# Mycobacterium tuberculosis recA (Protein RecA)

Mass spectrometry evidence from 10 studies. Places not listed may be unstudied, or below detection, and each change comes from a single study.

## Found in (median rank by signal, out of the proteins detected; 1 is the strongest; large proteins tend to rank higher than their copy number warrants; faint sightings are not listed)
  cultured cells — rank 970 of 2100 (10 studies, middle half 830 to 1200)

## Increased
  zinc-limited vs zinc-replete medium [Mycobacterium tuberculosis H37Rv cultures in Sauton's medium]: 8.5x (n=3)
  corramycin (0.125x MIC, 5 d) vs DMSO [Mycobacterium tuberculosis H37Ra cells grown in 7H9 medium with OADC]: 30x (n=4)

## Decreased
  DETA/NO (20 h) vs untreated [Mycobacterium tuberculosis H37Rv cultured in Middlebrook 7H9 broth]: 2.6x (n=3)
  acid stress pH 4.5 vs pH 6.5 [cell lysate of Mycobacterium tuberculosis clinical isolate S169 cultures]: 4.9x (n=3)